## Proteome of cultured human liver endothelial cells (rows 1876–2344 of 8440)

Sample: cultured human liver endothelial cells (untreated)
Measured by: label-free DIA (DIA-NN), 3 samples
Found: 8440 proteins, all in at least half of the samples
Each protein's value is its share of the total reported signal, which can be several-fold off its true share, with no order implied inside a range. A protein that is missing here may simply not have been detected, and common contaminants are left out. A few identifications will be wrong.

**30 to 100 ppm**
AAK1 (AP2-associated protein kinase 1)
ABCD3 (ATP-binding cassette sub-family D member 3)
ABHD10 (Palmitoyl-protein thioesterase ABHD10, mitochondrial)
ABI1 (Abl interactor 1)
ABI3 (ABI gene family member 3)
ABLIM1 (Actin-binding LIM protein 1)
ABRACL (Costars family protein ABRACL)
ACAT2 (Acetyl-CoA acetyltransferase, cytosolic)
ACOT13 (Acyl-coenzyme A thioesterase 13)
ACP2 (Lysosomal acid phosphatase)
ADGRL4 (Adhesion G protein-coupled receptor L4)
ADPGK (ADP-dependent glucokinase)
ADPRS (ADP-ribosylhydrolase ARH3)
ADSL (Adenylosuccinate lyase)
AFG3L2 (Mitochondrial inner membrane m-AAA protease component AFG3L2)
AGO2 (Protein argonaute-2)
AGPS (Alkyldihydroxyacetonephosphate synthase, peroxisomal)
AIP (AH receptor-interacting protein)
ALCAM (CD166 antigen)
ALDH1B1 (Aldehyde dehydrogenase X, mitochondrial)
ALDH4A1 (Delta-1-pyrroline-5-carboxylate dehydrogenase, mitochondrial)
ALDOC (Fructose-bisphosphate aldolase C)
ANGPTL4 (Angiopoietin-related protein 4)
ANKFY1 (Rabankyrin-5)
AP1S1 (AP-1 complex subunit sigma-1A)
AP3D1 (AP-3 complex subunit delta-1)
ARFGAP3 (ADP-ribosylation factor GTPase-activating protein 3)
ARHGEF2 (Rho guanine nucleotide exchange factor 2)
ARL6IP1 (ADP-ribosylation factor-like protein 6-interacting protein 1)
ARMT1 (Damage-control phosphatase ARMT1)
ARPC1A (Actin-related protein 2/3 complex subunit 1A)
ARPIN (Arpin)
ASL (Argininosuccinate lyase)
ASMTL (Probable bifunctional dTTP/UTP pyrophosphatase/methyltransferase protein)
ATAD3A (ATPase family AAA domain-containing protein 3A)
ATG7 (Ubiquitin-like modifier-activating enzyme ATG7)
ATP1B1 (Sodium/potassium-transporting ATPase subunit beta-1)
ATP5PF (ATP synthase peripheral stalk subunit F6, mitochondrial)
ATP6AP1 (V-type proton ATPase subunit S1)
ATP6AP2 (Renin receptor)
ATP6V1C1 (V-type proton ATPase subunit C 1)
ATXN10 (Ataxin-10)
BCAR1 (Breast cancer anti-estrogen resistance protein 1)
BCL2L13 (Bcl-2-like protein 13)
BID (BH3-interacting domain death agonist)
BIN1 (Myc box-dependent-interacting protein 1)
BOP1 (Ribosome biogenesis protein BOP1)
BRIX1 (Ribosome biogenesis protein BRX1 homolog)
C11orf68 (UPF0696 protein C11orf68)
C11orf98 (Uncharacterized protein C11orf98)
C12orf57 (Protein C10)
CALCRL (Calcitonin gene-related peptide type 1 receptor)
CARS2 (Probable cysteine--tRNA ligase, mitochondrial)
CASP6 (Caspase-6)
CAV2 (Caveolin-2)
CCDC124 (Coiled-coil domain-containing protein 124)
CCDC22 (Coiled-coil domain-containing protein 22)
CD276 (CD276 antigen)
CD99 (CD99 antigen)
CDIPT (CDP-diacylglycerol--inositol 3-phosphatidyltransferase)
CDK5RAP3 (CDK5 regulatory subunit-associated protein 3)
CDKN2A (Cyclin-dependent kinase inhibitor 2A)
CEP170 (Centrosomal protein of 170 kDa)
CHD4 (Chromodomain-helicase-DNA-binding protein 4)
CHMP1B (Charged multivesicular body protein 1b)
CHORDC1 (Cysteine and histidine-rich domain-containing protein 1)
CHST14 (Carbohydrate sulfotransferase 14)
CIAO2B (Cytosolic iron-sulfur assembly component 2B)
CIAPIN1 (Anamorsin)
CISD2 (CDGSH iron-sulfur domain-containing protein 2)
CKAP5 (Cytoskeleton-associated protein 5)
CLIP2 (CAP-Gly domain-containing linker protein 2)
CLNS1A (Methylosome subunit pICln)
CLPP (ATP-dependent Clp protease proteolytic subunit, mitochondrial)
CLPTM1 (Putative lipid scramblase CLPTM1)
CMAS (N-acylneuraminate cytidylyltransferase)
CMC1 (COX assembly mitochondrial protein homolog)
CNBP (CCHC-type zinc finger nucleic acid binding protein)
CNOT1 (CCR4-NOT transcription complex subunit 1)
CNRIP1 (CB1 cannabinoid receptor-interacting protein 1)
COPS3 (COP9 signalosome complex subunit 3)
COPS4 (COP9 signalosome complex subunit 4)
COPS5 (COP9 signalosome complex subunit 5)
COPS7A (COP9 signalosome complex subunit 7a)
COPS8 (COP9 signalosome complex subunit 8)
CORO7 (Coronin-7)
CPD (Carboxypeptidase D)
CRELD2 (Protein disulfide isomerase CRELD2)
CRYL1 (Lambda-crystallin homolog)
CST3 (Cystatin-C)
CUL1 (Cullin-1)
CUL2 (Cullin-2)
CUL3 (Cullin-3)
CUL4B (Cullin-4B)
CYB5A (Cytochrome b5)
CYRIA (CYFIP-related Rac1 interactor A)
DAP3 (Small ribosomal subunit protein mS29)
DCP1A (mRNA-decapping enzyme 1A)
DCPS (m7GpppX diphosphatase)
DCTN4 (Dynactin subunit 4)
DCTN6 (Dynactin subunit 6)
DCTPP1 (dCTP pyrophosphatase 1)
DDX46 (Probable ATP-dependent RNA helicase DDX46)
DDX6 (Probable ATP-dependent RNA helicase DDX6)
DHCR7 (7-dehydrocholesterol reductase)
DIABLO (Diablo IAP-binding mitochondrial protein)
DIAPH1 (Protein diaphanous homolog 1)
DNAJB1 (DnaJ homolog subfamily B member 1)
DNAJC1 (DnaJ homolog subfamily C member 1)
DNAJC13 (DnaJ homolog subfamily C member 13)
DNASE2 (Deoxyribonuclease-2-alpha)
DOCK3/DOCK4 (Dedicator of cytokinesis protein 3)
DPP9 (Dipeptidyl peptidase 9)
DPY19L1 (Protein C-mannosyl-transferase DPY19L1)
DR1 (Protein Dr1)
DUSP3 (Dual specificity protein phosphatase 3)
DYNLT1 (Dynein light chain Tctex-type 1)
ECI1 (Enoyl-CoA delta isomerase 1, mitochondrial)
ECI2 (Enoyl-CoA delta isomerase 2)
EFL1 (Elongation factor-like GTPase 1)
EHD3 (EH domain-containing protein 3)
EIF1AX (Eukaryotic translation initiation factor 1A, X-chromosomal)
EIF1B/EIF1 (Eukaryotic translation initiation factor 1b)
EIF2AK2 (Interferon-induced, double-stranded RNA-activated protein kinase)
EIF2B3 (Translation initiation factor eIF2B subunit gamma)
ELAC2 (Zinc phosphodiesterase ELAC protein 2)
EMC1 (ER membrane protein complex subunit 1)
EMC7 (Endoplasmic reticulum membrane protein complex subunit 7)
EMC8 (ER membrane protein complex subunit 8)
EMG1 (Ribosomal RNA small subunit methyltransferase NEP1)
EMILIN1 (EMILIN-1)
ENDOD1 (Endonuclease domain-containing 1 protein)
ENY2 (Transcription and mRNA export factor ENY2)
EPB41L3 (Band 4.1-like protein 3)
EPS15 (Epidermal growth factor receptor substrate 15)
ERI3 (ERI1 exoribonuclease 3)
ERLIN1 (Erlin-1)
ERMP1 (Endoplasmic reticulum metallopeptidase 1)
ESYT2 (Extended synaptotagmin-2)
EXOC3 (Exocyst complex component 3)
EXOSC6 (Exosome complex component MTR3)
FAH (Fumarylacetoacetase)
FAHD2A (Oxaloacetate tautomerase FAHD2A, mitochondrial)
FAM107B (Protein FAM107B)
FAM3C (Protein FAM3C)
FAM98B (Protein FAM98B)
FBLN2 (Fibulin-2)
FEN1 (Flap endonuclease 1)
FHL3 (Four and a half LIM domains protein 3)
FHOD1 (FH1/FH2 domain-containing protein 1)
FILIP1L (Filamin A-interacting protein 1-like)
FIP1L1 (Pre-mRNA 3'-end-processing factor FIP1)
FKBP11 (Peptidyl-prolyl cis-trans isomerase FKBP11)
FKBP8 (Peptidyl-prolyl cis-trans isomerase FKBP8)
FNTA (Protein farnesyltransferase/geranylgeranyltransferase type-1 subunit alpha)
FRYL (Protein furry homolog-like)
FSTL1 (Follistatin-related protein 1)
FUCA1 (Tissue alpha-L-fucosidase)
GALNT1 (Polypeptide N-acetylgalactosaminyltransferase 1)
GAPVD1 (GTPase-activating protein and VPS9 domain-containing protein 1)
GBF1 (Golgi-specific brefeldin A-resistance guanine nucleotide exchange factor 1)
GCAT (2-amino-3-ketobutyrate coenzyme A ligase, mitochondrial)
GIMAP7 (GTPase IMAP family member 7)
GIMAP8 (GTPase IMAP family member 8)
GLCE (D-glucuronyl C5-epimerase)
GMPPA (Mannose-1-phosphate guanylyltransferase regulatory subunit alpha)
GMPR2 (GMP reductase 2)
GNG11 (Guanine nucleotide-binding protein G(I)/G(S)/G(O) subunit gamma-11)
GNL3 (Guanine nucleotide-binding protein-like 3)
GOLGA2 (Golgin subfamily A member 2)
GPD2 (Glycerol-3-phosphate dehydrogenase, mitochondrial)
GPS1 (COP9 signalosome complex subunit 1)
GRIPAP1 (GRIP1-associated protein 1)
GSPT2 (Eukaryotic peptide chain release factor GTP-binding subunit ERF3B)
GSTM3 (Glutathione S-transferase Mu 3)
GTPBP1 (GTP-binding protein 1)
GTPBP4 (GTP-binding protein 4)
H6PD (GDH/6PGL endoplasmic bifunctional protein)
HCFC2 (Host cell factor 2)
HDGFL3 (Hepatoma-derived growth factor-related protein 3)
HECTD1 (E3 ubiquitin-protein ligase HECTD1)
HERC4 (Probable E3 ubiquitin-protein ligase HERC4)
HIBADH (3-hydroxyisobutyrate dehydrogenase, mitochondrial)
HLA-B (HLA class I histocompatibility antigen, B alpha chain)
HLA-H/HLA-A (Putative HLA class I histocompatibility antigen, alpha chain H)
HMGA2 (High mobility group protein HMGI-C)
HRAS (GTPase HRas)
HSDL2 (Hydroxysteroid dehydrogenase-like protein 2)
HSPA4L (Heat shock 70 kDa protein 4L)
IBA57 (Iron-sulfur cluster assembly factor IBA57, mitochondrial)
ICMT (Protein-S-isoprenylcysteine O-methyltransferase)
IGBP1 (Immunoglobulin-binding protein 1)
IMPA1 (Inositol monophosphatase 1)
IMPDH1 (Inosine-5'-monophosphate dehydrogenase 1)
IRF2BP2 (Interferon regulatory factor 2-binding protein 2)
ISOC2 (Isochorismatase domain-containing protein 2)
ITGB5 (Integrin beta-5)
ITM2B (Integral membrane protein 2B)
IVD (Isovaleryl-CoA dehydrogenase, mitochondrial)
JAK1 (Tyrosine-protein kinase JAK1)
KIF18B (Kinesin-like protein KIF18B)
KPNA1 (Importin subunit alpha-5)
LAMA5 (Laminin subunit alpha-5)
LAMTOR2 (Ragulator complex protein LAMTOR2)
LAMTOR3 (Ragulator complex protein LAMTOR3)
LEMD2 (LEM domain-containing protein 2)
LGALS9 (Galectin-9)
LGMN (Legumain)
LMAN2L (VIP36-like protein)
LNPEP (Leucyl-cystinyl aminopeptidase)
LPCAT2 (Lysophosphatidylcholine acyltransferase 2)
LRPAP1 (Alpha-2-macroglobulin receptor-associated protein)
LRRC57 (Leucine-rich repeat-containing protein 57)
LSM1 (U6 snRNA-associated Sm-like protein LSm1)
LSM12 (Protein LSM12)
LSM14A (Protein LSM14 homolog A)
LSS (Lanosterol synthase)
LUZP1 (Leucine zipper protein 1)
LYN (Tyrosine-protein kinase Lyn)
MBNL1 (Muscleblind-like protein 1)
MDK (Midkine)
ME1 (NADP-dependent malic enzyme)
MEMO1 (Protein MEMO1)
MESD (LRP chaperone MESD)
METAP1 (Methionine aminopeptidase 1)
MFAP2 (Microfibrillar-associated protein 2)
MGAT2 (Alpha-1,6-mannosyl-glycoprotein 2-beta-N-acetylglucosaminyltransferase)
MIA3 (Transport and Golgi organization protein 1 homolog)
MICOS13 (MICOS complex subunit MIC13)
MIEN1 (Migration and invasion enhancer 1)
MIX23 (Protein MIX23)
MMS19 (MMS19 nucleotide excision repair protein homolog)
MRPL11 (Large ribosomal subunit protein uL11m)
MRPL21 (Large ribosomal subunit protein bL21m)
MRPL22 (Large ribosomal subunit protein uL22m)
MRPL34 (Large ribosomal subunit protein bL34m)
MRPL37 (Large ribosomal subunit protein mL37)
MRPL38 (Large ribosomal subunit protein mL38)
MRPL50 (Large ribosomal subunit protein mL50)
MRPS11 (Small ribosomal subunit protein uS11m)
MRPS18A (Large ribosomal subunit protein mL66)
MTMR12 (Myotubularin-related protein 12)
MTX1 (Metaxin-1)
MYCBP (c-Myc-binding protein)
MYEF2 (Myelin expression factor 2)
MYO1B (Unconventional myosin-Ib)
NAA10 (N-alpha-acetyltransferase 10)
NAGLU (Alpha-N-acetylglucosaminidase)
NAPG (Gamma-soluble NSF attachment protein)
NAT10 (RNA cytidine acetyltransferase)
NCBP1 (Nuclear cap-binding protein subunit 1)
NCOA5 (Nuclear receptor coactivator 5)
NCOR2 (Nuclear receptor corepressor 2)
NDUFA12 (NADH dehydrogenase [ubiquinone] 1 alpha subcomplex subunit 12)
NDUFA6 (NADH dehydrogenase [ubiquinone] 1 alpha subcomplex subunit 6)
NDUFA7 (NADH dehydrogenase [ubiquinone] 1 alpha subcomplex subunit 7)
NDUFB4 (NADH dehydrogenase [ubiquinone] 1 beta subcomplex subunit 4)
NDUFB6 (NADH dehydrogenase [ubiquinone] 1 beta subcomplex subunit 6)
NDUFS2 (NADH dehydrogenase [ubiquinone] iron-sulfur protein 2, mitochondrial)
NDUFS5 (NADH dehydrogenase [ubiquinone] iron-sulfur protein 5)
NFIB (Nuclear factor 1 B-type)
NFU1 (NFU1 iron-sulfur cluster scaffold homolog, mitochondrial)
NIPSNAP3A (Protein NipSnap homolog 3A)
NLN (Neurolysin, mitochondrial)
NOP2 (28S rRNA (cytosine(4447)-C(5))-methyltransferase)
NRDC (Nardilysin)
NRP2 (Neuropilin-2)
NSUN2 (RNA cytosine C(5)-methyltransferase NSUN2)
NT5DC2 (5'-nucleotidase domain-containing protein 2)
NTMT1 (N-terminal Xaa-Pro-Lys N-methyltransferase 1)
NUBP2 (Cytosolic Fe-S cluster assembly factor NUBP2)
NUDT2 (Bis(5'-nucleosyl)-tetraphosphatase [asymmetrical])
NUDT4 (Diphosphoinositol polyphosphate phosphohydrolase 2)
NUP43 (Nucleoporin Nup43)
NUP54 (Nucleoporin p54)
NUP85 (Nuclear pore complex protein Nup85)
OCIAD2 (OCIA domain-containing protein 2)
OGT (UDP-N-acetylglucosamine--peptide N-acetylglucosaminyltransferase 110 kDa subunit)
OSGEP (tRNA N6-adenosine threonylcarbamoyltransferase)
OVCA2 (Esterase OVCA2)
OXCT1 (Succinyl-CoA:3-ketoacid coenzyme A transferase 1, mitochondrial)
P2RX4 (P2X purinoceptor 4)
PALD1 (Paladin)
PARP4 (Protein mono-ADP-ribosyltransferase PARP4)
PAWR (PRKC apoptosis WT1 regulator protein)
PAXBP1 (PAX3- and PAX7-binding protein 1)
PBDC1 (Protein PBDC1)
PBXIP1 (Pre-B-cell leukemia transcription factor-interacting protein 1)
PCCA (Propionyl-CoA carboxylase alpha chain, mitochondrial)
PCYT1A (Choline-phosphate cytidylyltransferase A)
PDGFB (Platelet-derived growth factor subunit B)
PEF1 (Peflin)
PELP1 (Proline-, glutamic acid- and leucine-rich protein 1)
PES1 (Pescadillo homolog)
PEX11B (Peroxisomal membrane protein 11B)
PGAM5 (Serine/threonine-protein phosphatase PGAM5, mitochondrial)
PGGHG (Protein-glucosylgalactosylhydroxylysine glucosidase)
PICALM (Phosphatidylinositol-binding clathrin assembly protein)
PIK3C2A (Phosphatidylinositol 4-phosphate 3-kinase C2 domain-containing subunit alpha)
PIK3C3 (Phosphatidylinositol 3-kinase catalytic subunit type 3)
PIP4K2C (Phosphatidylinositol 5-phosphate 4-kinase type-2 gamma)
PKN1 (Serine/threonine-protein kinase N1)
PLCB3 (1-phosphatidylinositol 4,5-bisphosphate phosphodiesterase beta-3)
PLD3 (5'-3' exonuclease PLD3)
PLPP3 (Phospholipid phosphatase 3)
PLSCR4 (Phospholipid scramblase 4)
PMVK (Phosphomevalonate kinase)
POFUT2 (GDP-fucose protein O-fucosyltransferase 2)
POGLUT1 (Protein O-glucosyltransferase 1)
POLR2F (DNA-directed RNA polymerases I, II, and III subunit RPABC2)
PPID (Peptidyl-prolyl cis-trans isomerase D)
PPIE (Peptidyl-prolyl cis-trans isomerase E)
PPIH (Peptidyl-prolyl cis-trans isomerase H)
PPP2R5D (Serine/threonine-protein phosphatase 2A 56 kDa regulatory subunit delta isoform)
PPP4C (Serine/threonine-protein phosphatase 4 catalytic subunit)
PPP4R1 (Serine/threonine-protein phosphatase 4 regulatory subunit 1)
PPP5C (Serine/threonine-protein phosphatase 5)
PPWD1 (Peptidylprolyl isomerase domain and WD repeat-containing protein 1)
PRKAA1 (5'-AMP-activated protein kinase catalytic subunit alpha-1)
PRKD2 (Serine/threonine-protein kinase D2)
PRPF3 (U4/U6 small nuclear ribonucleoprotein Prp3)
PRPF31 (U4/U6 small nuclear ribonucleoprotein Prp31)
PSMD9 (26S proteasome non-ATPase regulatory subunit 9)
PSMF1 (Proteasome inhibitor PI31 subunit)
PTGFRN (Prostaglandin F2 receptor negative regulator)
PTPN12 (Tyrosine-protein phosphatase non-receptor type 12)
PTRH2 (Peptidyl-tRNA hydrolase 2, mitochondrial)
PURA (Transcriptional activator protein Pur-alpha)
RAB21 (Ras-related protein Rab-21)
RAB3B (Ras-related protein Rab-3B)
RAB3GAP2 (Rab3 GTPase-activating protein non-catalytic subunit)
RAB8B (Ras-related protein Rab-8B)
RABGAP1 (Rab GTPase-activating protein 1)
RABGGTB (Geranylgeranyl transferase type-2 subunit beta)
RALGAPB (Ral GTPase-activating protein subunit beta)
RANBP3 (Ran-binding protein 3)
RANBP6 (Ran-binding protein 6)
RAP2B (Ras-related protein Rap-2b)
RASA1 (Ras GTPase-activating protein 1)
RBBP7 (Histone-binding protein RBBP7)
RBBP9 (Serine hydrolase RBBP9)
RBM17 (Splicing factor 45)
RBM25 (RNA-binding protein 25)
RBM4 (RNA-binding protein 4)
RCN2 (Reticulocalbin-2)
RDH11 (Retinol dehydrogenase 11)
RETREG3 (Reticulophagy regulator 3)
RETSAT (All-trans-retinol 13,14-reductase)
RFK (Riboflavin kinase)
RFTN1 (Raftlin)
RHEB (GTP-binding protein Rheb)
RHOB (Rho-related GTP-binding protein RhoB)
RHOT2 (Mitochondrial Rho GTPase 2)
RIC8A (Chaperone Ric-8A)
RPA1 (Replication protein A 70 kDa DNA-binding subunit)
RRAGC (Ras-related GTP-binding protein C)
RRP9 (U3 small nucleolar RNA-interacting protein 2)
RTCA (RNA 3'-terminal phosphate cyclase)
RUFY1 (RUN and FYVE domain-containing protein 1)
SAR1B (Small COPII coat GTPase SAR1B)
SART3 (Spliceosome associated factor 3, U4/U6 recycling protein)
SCAMP1 (Secretory carrier-associated membrane protein 1)
SCAMP2 (Secretory carrier-associated membrane protein 2)
SCAMP3 (Secretory carrier-associated membrane protein 3)
SCAMP4 (Secretory carrier-associated membrane protein 4)
SCFD1 (Sec1 family domain-containing protein 1)
SDF4 (45 kDa calcium-binding protein)
SEC24A (Protein transport protein Sec24A)
SEC24B (Protein transport protein Sec24B)
SEPHS1 (Selenide, water dikinase 1)
SEPTIN10 (Septin-10)
SEPTIN8 (Septin-8)
SERPINB8 (Serpin B8)
SF3B4 (Splicing factor 3B subunit 4)
SH3BGRL2 (SH3 domain-binding glutamic acid-rich-like protein 2)
SH3BP4 (SH3 domain-binding protein 4)
SHANK3 (SH3 and multiple ankyrin repeat domains protein 3)
SIRPA (Tyrosine-protein phosphatase non-receptor type substrate 1)
SKIC2 (Superkiller complex protein 2)
SKIC3 (Superkiller complex protein 3)
SKIC8 (Superkiller complex protein 8)
SLC16A1 (Monocarboxylate transporter 1)
SLC25A13 (Electrogenic aspartate/glutamate antiporter SLC25A13, mitochondrial)
SLC25A20 (Mitochondrial carnitine/acylcarnitine carrier protein)
SLC25A22 (Mitochondrial glutamate carrier 1)
SLC35B2 (Adenosine 3'-phospho 5'-phosphosulfate transporter 1)
SLIRP (SRA stem-loop-interacting RNA-binding protein, mitochondrial)
SLK (STE20-like serine/threonine-protein kinase)
SLX9 (Ribosome biogenesis protein SLX9 homolog)
SMC1A (Structural maintenance of chromosomes protein 1A)
SMDT1 (Essential MCU regulator, mitochondrial)
SMN1 (Survival motor neuron protein)
SNRNP40 (U5 small nuclear ribonucleoprotein 40 kDa protein)
SNRPB2 (U2 small nuclear ribonucleoprotein B'')
SNW1 (SNW domain-containing protein 1)
SON (Protein SON)
SORD (Sorbitol dehydrogenase)
SPART (Spartin)
SPTLC2 (Serine palmitoyltransferase 2)
SRP68 (Signal recognition particle subunit SRP68)
SRPRB (Signal recognition particle receptor subunit beta)
SRSF4 (Serine/arginine-rich splicing factor 4)
SRSF5 (Serine/arginine-rich splicing factor 5)
SSRP1 (FACT complex subunit SSRP1)
STK3 (Serine/threonine-protein kinase 3)
STRN (Striatin)
STXBP3 (Syntaxin-binding protein 3)
SULT1B1 (Sulfotransferase 1B1)
SUMF1 (Formylglycine-generating enzyme)
SVIL (Supervillin)
SYMPK (Symplekin)
TAF15 (TATA-binding protein-associated factor 2N)
TBC1D9B (TBC1 domain family member 9B)
TCERG1 (Transcription elongation regulator 1)
TCF25 (Ribosome quality control complex subunit TCF25)
TECR (Very-long-chain enoyl-CoA reductase)
TGOLN2 (Trans-Golgi network integral membrane protein 2)
THEM6 (Protein THEM6)
THOP1 (Thimet oligopeptidase)
THUMPD1 (THUMP domain-containing protein 1)
TIMM8A (Mitochondrial import inner membrane translocase subunit Tim8 A)
TMED1 (Transmembrane emp24 domain-containing protein 1)
TMED4 (Transmembrane emp24 domain-containing protein 4)
TMEM11 (Transmembrane protein 11, mitochondrial)
TMEM214 (Transmembrane protein 214)
TMEM256 (Transmembrane protein 256)
TMEM263 (Transmembrane protein 263)
TMX4 (Thioredoxin-related transmembrane protein 4)
TNPO2 (Transportin-2)
TRAM1 (Translocating chain-associated membrane protein 1)
TRAPPC1 (Trafficking protein particle complex subunit 1)
TRIM22 (E3 ubiquitin-protein ligase TRIM22)
TRIOBP (TRIO and F-actin-binding protein)
TRIP6 (Thyroid receptor-interacting protein 6)
TRIR (Telomerase RNA component interacting RNase)
TRO/MAGED2 (Trophinin)
TSFM (Elongation factor Ts, mitochondrial)
TSG101 (Tumor susceptibility gene 101 protein)
TXNDC9 (Thioredoxin domain-containing protein 9)
UAP1L1 (UDP-N-acetylhexosamine pyrophosphorylase-like protein 1)
UBE2H (Ubiquitin-conjugating enzyme E2 H)
UBL5 (Ubiquitin-like protein 5)
UBR4 (E3 ubiquitin-protein ligase UBR4)
UBTF (Nucleolar transcription factor 1)
UCHL5 (Ubiquitin carboxyl-terminal hydrolase isozyme L5)
UFL1 (E3 UFM1-protein ligase 1)
UNC45A (Protein unc-45 homolog A)
UQCRB (Cytochrome b-c1 complex subunit 7)
UQCRH (Cytochrome b-c1 complex subunit 6, mitochondrial)
USP10 (Ubiquitin carboxyl-terminal hydrolase 10)
USP39 (Ubiquitin carboxyl-terminal hydrolase 39)
USP47 (Ubiquitin carboxyl-terminal hydrolase 47)
USP6NL (USP6 N-terminal-like protein)
USP7 (Ubiquitin carboxyl-terminal hydrolase 7)
USP9X (Ubiquitin carboxyl-terminal hydrolase 9X)
VAV2 (Guanine nucleotide exchange factor VAV2)
VPS13C (Intermembrane lipid transfer protein VPS13C)
VPS35L (VPS35 endosomal protein-sorting factor-like)
WNK1 (Serine/threonine-protein kinase WNK1)
XPOT (Exportin-T)
XRN2 (5'-3' exoribonuclease 2)
XXYLT1 (Xyloside xylosyltransferase 1)
YES1 (Tyrosine-protein kinase Yes)
YIPF5 (Protein YIPF5)
ZC3HAV1 (Zinc finger CCCH-type antiviral protein 1)
ZFPL1 (Zinc finger protein-like 1)
ZFR (Zinc finger RNA-binding protein)
ZNF326 (DBIRD complex subunit ZNF326)
ZNRD2 (Protein ZNRD2)